## Ras-related protein Rab-3A (RAB3A) in Homo sapiens [P20336] (entries 1 to 214 of 428)

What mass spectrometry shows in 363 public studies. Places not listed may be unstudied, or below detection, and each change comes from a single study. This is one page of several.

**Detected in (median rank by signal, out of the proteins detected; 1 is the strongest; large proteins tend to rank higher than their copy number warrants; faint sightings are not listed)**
temporal cortex  #36 of 4800 (2 studies, 12 to 61)
temporal lobe  #110 of 3800 (1 study)
occipital cortex  #120 of 3800 (1 study)
cerebellum  #130 of 3700 (5 studies, 69 to 580)
parietal cortex  #130 of 3700 (1 study)
hippocampus  #170 of 4100 (4 studies, 95 to 3000)
substantia nigra  #160 of 3200 (4 studies, 140 to 510)
brain  #200 of 4300 (6 studies, 120 to 1000)
dorsolateral prefrontal cortex  #160 of 2800 (1 study)
cerebral cortex  #230 of 5500 (5 studies, 110 to 400)
meninges  #160 of 2400 (1 study)
prefrontal cortex  #140 of 1600 (3 studies, 31 to 200)
frontal cortex  #210 of 3500 (6 studies, 81 to 300)
ovary  #180 of 2300 (1 study)
middle temporal gyrus  #250 of 3200 (1 study)
seminal plasma  #120 of 780 (1 study)
olfactory bulb  #250 of 3000 (2 studies, 170 to 330)
placenta  #250 of 2500 (1 study)
medulla oblongata  #270 of 2900 (1 study)
sensorimotor cortex  #290 of 3200 (1 study)
brainstem  #350 of 4000 (1 study)
endometrium  #350 of 4000 (1 study)
motor cortex  #320 of 3000 (1 study)
amygdala  #240 of 1700 (1 study)
brain organoids (Homo sapiens with Oropouche virus)  #450 of 5200 (1 study)
dentate gyrus  #450 of 4900 (1 study)
iPSC-derived dopaminergic neurons  #630 of 8800 (1 study)
SK-BR-3 cells  #400 of 3200 (1 study)
retina  #540 of 4100 (2 studies, 300 to 760)
KCNR cells  #790 of 8700 (1 study)
ES-2 cells  #600 of 4800 (1 study)
paraganglioma  #520 of 3500 (1 study)
brain parenchyma  #220 of 570 (1 study)
Purkinje cells  #560 of 3400 (1 study)
neurons  #750 of 5800 (1 study)
cortical neurons  #460 of 2200 (1 study)
subplate  #300 of 830 (1 study)
prostate  #530 of 2500 (1 study)
cerebellar cortex  #360 of 1100 (2 studies, 200 to 530)
double-positive cells  #850 of 5800 (1 study)
MAST109 cells  #1000 of 8700 (1 study)
iPSC-derived midbrain dopaminergic neurons  #920 of 6800 (2 studies, 700 to 1100)
premotor cortex  #690 of 3700 (1 study)
sperm  #530 of 2100 (3 studies, 350 to 3000)
iPSC-derived neurons  #970 of 6900 (5 studies, 320 to 4700)
spinal cord  #340 of 820 (1 study)
Mast97 cells  #1100 of 8700 (1 study)
appendix  #540 of 2000 (1 study)
thoracic aorta  #1000 of 6800 (1 study)
Merkel cell carcinoma xenograft tumor (Homo sapiens with Mus musculus)  #1300 of 11000 (1 study)
seminal vesicle  #540 of 1800 (1 study)
brain capillary  #250 of 390 (1 study)
pheochromocytoma cells  #780 of 3600 (1 study)
white matter  #580 of 2000 (6 studies, 180 to 890)
cerebral organoids  #1000 of 6500 (6 studies, 660 to 2500)
tonsil  #630 of 2200 (1 study)
anus  #700 of 2600 (1 study)
induced neurons  #1100 of 5900 (5 studies, 660 to 4100)
WaGa cells (Homo sapiens with Merkel cell polyomavirus)  #920 of 4200 (1 study)
MCF7-TR cells  #800 of 3100 (1 study)
2-cell embryo  #1200 of 6100 (1 study)
cerebellar white matter  #450 of 890 (1 study)
intestinal organoid monolayers  #1200 of 6300 (1 study)
germinal vesicle oocytes  #1300 of 6000 (1 study)
PeTa cells  #990 of 3700 (1 study)
MRC-5 cells  #970 of 3500 (1 study)
striatum  #480 of 840 (1 study)
pancreatic islets  #1200 of 5200 (2 studies, 1000 to 1400)
frontal lobe  #960 of 3000 (1 study)
intestinal organoid monolayers (Homo sapiens with microbial community)  #1400 of 6300 (1 study)
LPS141 cells  #1500 of 6600 (1 study)
saliva  #610 of 1000 (1 study)
pancreatic neuroendocrine neoplasm  #1600 of 7000 (1 study)
cortical organoids  #1400 of 4900 (4 studies, 780 to 2500)
SK-N-BE(2)-C cells  #1400 of 4700 (1 study)
midbrain organoids  #1400 of 4400 (2 studies, 600 to 2300)
medulloblastoma tumor  #2000 of 8300 (1 study)
TT cells  #2000 of 8100 (1 study)
high-grade glioma  #1300 of 3500 (2 studies, 1100 to 1500)
lung  #1700 of 5800 (3 studies, 710 to 6100)
MCF7 cells  #1700 of 5300 (8 studies, middle half 1400 to 2800)
craniopharyngioma  #1700 of 5300 (1 study)
colon  #1100 of 2300 (3 studies, 500 to 2400)
mesangial cells  #2000 of 6800 (1 study)
adrenal gland  #1700 of 4900 (2 studies, 600 to 2800)
intracellular in epithelial cells (Pseudomonas aeruginosa with Homo sapiens)  #1600 of 4200 (1 study)
iPSC-derived cardiomyocyte differentiation culture  #1600 of 4400 (1 study)
SH-SY5Y cells  #2100 of 7500 (13 studies, middle half 1700 to 4400)
COR-L24 cells  #2400 of 8500 (1 study)
iPSC-derived cortical neurons  #1900 of 5500 (2 studies, 550 to 3300)
MKL-1 cells (Homo sapiens with Merkel cell polyomavirus)  #1600 of 3900 (1 study)
glioblastoma tumor  #1500 of 3100 (1 study)
peripheral blood leukemia cells  #2000 of 5700 (2 studies, 1500 to 2500)
induced pluripotent stem cells  #2400 of 7900 (8 studies, middle half 1700 to 2800)
Ishikawa cells  #1700 of 3900 (1 study)
SK-OV-3 cells  #1900 of 4900 (1 study)
blood platelets  #1800 of 4100 (1 study)
NCI-H660 cells  #2800 of 9500 (1 study)
BE(2)-C cells  #2500 of 7400 (1 study)
glioblastoma  #1900 of 4300 (2 studies, 1400 to 2500)
LNCaP cells  #2400 of 6300 (5 studies, 1600 to 3700)
induced hepatocytes  #2300 of 5900 (1 study)
prostate cancer cells  #3000 of 9600 (1 study)
adrenal medulla  #1500 of 2400 (1 study)
neutrophils  #2200 of 5000 (1 study)
NB1 cells  #2800 of 8300 (2 studies, 1800 to 3800)
LNCaP AI cells  #2600 of 6700 (1 study)
PC-3 and PC-3M cells  #1600 of 2600 (1 study)
medulloblastoma  #2900 of 7700 (2 studies, 2000 to 3800)
jejunal enteroids  #2700 of 6700 (1 study)
brainstem organoids  #1800 of 3000 (1 study)
alveolar type 2 epithelial cells  #1700 of 2600 (1 study)
IGROV1 cells  #2400 of 5200 (1 study)
vertebra  #2500 of 5700 (1 study)
DU145 cells  #2600 of 6000 (1 study)
urinary bladder  #1900 of 3100 (2 studies, 1100 to 2700)
CaOV3 cells  #2400 of 5000 (1 study)
HAP1 cells  #2900 of 7100 (10 studies, middle half 2600 to 3700)
NCI-H2030 cells  #2700 of 6200 (1 study)
iPSC-derived neuronal cells  #3000 of 7600 (1 study)
GP2d cells  #2900 of 6700 (1 study)
pluripotent stem cell-derived neurons  #2200 of 4100 (1 study)
granulosa cells  #2500 of 5200 (2 studies, 2200 to 2900)
entorhinal cortex  #2400 of 4800 (1 study)
BLM cells  #3100 of 7700 (1 study)
CuFi-5 cells  #2100 of 3700 (1 study)
A673 cells  #2800 of 6300 (1 study)
IMR-32 cells  #2000 of 3200 (1 study)
myocardium  #2800 of 6000 (1 study)
VCaP cells  #2900 of 6300 (2 studies, 2800 to 3000)
HEK293T cells  #2900 of 6000 (8 studies, middle half 2400 to 4900)
endothelial colony forming cells  #3400 of 8300 (1 study)
fibroblasts (Homo sapiens with human cytomegalovirus)  #3100 of 6600 (1 study)
left ventricle  #2800 of 5600 (4 studies, 2700 to 4100)
breast  #3300 of 7300 (1 study)
A375R cells  #2900 of 5600 (1 study)
SK-N-BE(2) cells  #2900 of 5600 (1 study)
glioblastoma primary cells  #2200 of 3200 (1 study)
22Rv1 cells  #3000 of 6000 (5 studies, 1100 to 4700)
right atrium  #2900 of 5200 (2 studies, 2700 to 3000)
liver endothelial cells  #3700 of 8400 (1 study)
blood outgrowth endothelial cells  #3700 of 8300 (1 study)
BT-549 cells  #3500 of 7500 (1 study)
CA1 region of hippocampus  #2900 of 5300 (1 study)
aortic endothelial cells  #3700 of 8600 (1 study)
cardiac endothelial cells  #3700 of 8400 (1 study)
Huh7 cells  #3400 of 7000 (2 studies, 2900 to 3900)
embryoid bodies  #4000 of 9500 (1 study)
CD34+ bone marrow cells  #2600 of 4100 (1 study)
HepG2 cells  #3400 of 6700 (3 studies, 2200 to 4400)
telencephalic organoids  #3100 of 5900 (1 study)
SK-N-BE(2) cells (Homo sapiens with Human alphaherpesvirus 3)  #3100 of 5600 (1 study)
jejunal enterocytes  #3200 of 6200 (1 study)
stem cell-derived cerebral organoids  #3100 of 5600 (1 study)
vertebra bone marrow  #3100 of 5400 (1 study)
A375 cells  #3500 of 7000 (6 studies, 2300 to 6000)
KYSE-270 cells  #3800 of 8300 (1 study)
iPSC-derived endothelial cells  #3500 of 6700 (1 study)
iPSC-derived neural cells  #3900 of 8300 (1 study)
neural progenitor cells  #3500 of 6700 (2 studies, 3000 to 3900)
THP-1 macrophages (Homo sapiens with Vaccinia virus)  #3600 of 7200 (1 study)
right atrial appendage  #2700 of 3900 (1 study)
left atrium  #3200 of 5300 (1 study)
MV4-11 cells  #3200 of 5500 (2 studies, 2400 to 4100)
interventricular septum  #3200 of 5400 (1 study)
SCC13 cells  #2900 of 4400 (1 study)
temporal artery  #2900 of 4200 (1 study)
skull  #3200 of 5100 (1 study)
Huh7 cells (Homo sapiens with SARS coronavirus)  #3600 of 6500 (1 study)
AML blasts  #3200 of 5000 (1 study)
embryonic stem cells  #3700 of 6900 (1 study)
IMR-90 cells  #3900 of 7500 (1 study)
pelvis  #3300 of 5400 (1 study)
melanoma cells  #3900 of 7400 (1 study)
OVCAR-8 cells  #3700 of 6600 (1 study)
mesenchymal stem cells  #3800 of 6800 (1 study)
THP-1 macrophages  #3900 of 7100 (1 study)
retinal pigment epithelium  #3900 of 7100 (1 study)
MEL202 R625G-DEG cells  #4100 of 7900 (1 study)
KM12L4a cells  #3500 of 5600 (1 study)
EGI-1 cells  #3500 of 5800 (1 study)
pelvis bone marrow  #3400 of 5500 (1 study)
NIH:OVCAR-3 cells  #3300 of 4900 (1 study)
colon cancer cells  #3600 of 6100 (1 study)
NT2-D1 cells  #3200 of 4800 (1 study)
Huh7 cells (Homo sapiens with MERS coronavirus)  #3900 of 6900 (1 study)
HFFF-TERT fibroblasts (Homo sapiens with Human betaherpesvirus 5)  #3900 of 7000 (2 studies, 3100 to 4800)
HCT116 cells  #3900 of 6700 (12 studies, middle half 3400 to 4000)
brain endothelial cells  #4400 of 8500 (1 study)
kidney endothelial cells  #4400 of 8500 (1 study)
cardiac organoids  #3900 of 6600 (1 study)
HFF-1 cells (Homo sapiens with Human betaherpesvirus 5)  #3400 of 5100 (1 study)
jejunal mucosa  #3900 of 6400 (1 study)
lung endothelial cells  #4500 of 8500 (1 study)
hepatic stellate cells  #3900 of 6400 (1 study)
PC-3 cells  #4200 of 7200 (4 studies, 3400 to 4800)
AsPC-1 cells  #4000 of 6700 (1 study)
heart left ventricle  #4100 of 6800 (2 studies, 3100 to 5100)
MDA-MB-231 cells  #4500 of 8300 (4 studies, 1300 to 6500)
iPSC-derived cardiomyocytes  #5200 of 11000 (1 study)
Jurkat cells  #4100 of 6500 (2 studies, 3300 to 4900)
neural stem cells  #4600 of 8400 (2 studies, 3100 to 6200)
anterior lens capsule  #3800 of 5500 (1 study)
HUVEC  #4700 of 8500 (1 study)
prostate cancer organoids  #4400 of 7100 (1 study)
HEK293 cells  #4400 of 7300 (8 studies, middle half 2300 to 4800)
patient-derived tumoroids  #4200 of 6600 (1 study)
MD55A3 cells  #4600 of 7700 (1 study)
iPSC-derived microglia  #4300 of 6500 (1 study)
HMy2.C1R cells  #4700 of 7700 (1 study)
foreskin fibroblasts  #5100 of 9000 (1 study)
MelJuSo cells  #4400 of 6700 (1 study)
mammary xenograft tumor (Homo sapiens with Mus musculus)  #4900 of 8100 (1 study)
kidney  #4400 of 6400 (1 study)